Title: FERMT3 FERM domain containing kindlin 3 in Equus caballus [A0A5F5PTW4]

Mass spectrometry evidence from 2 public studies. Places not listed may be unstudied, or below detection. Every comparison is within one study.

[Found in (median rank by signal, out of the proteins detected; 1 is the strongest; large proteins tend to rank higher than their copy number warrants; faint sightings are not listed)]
synovial fluid — rank 140 of 670 (1 study)
deep digital flexor tendon — rank 2200 of 3900 (1 study)
common digital extensor tendon — rank 2300 of 3800 (1 study)
superficial digital flexor tendon — rank 2500 of 4600 (1 study)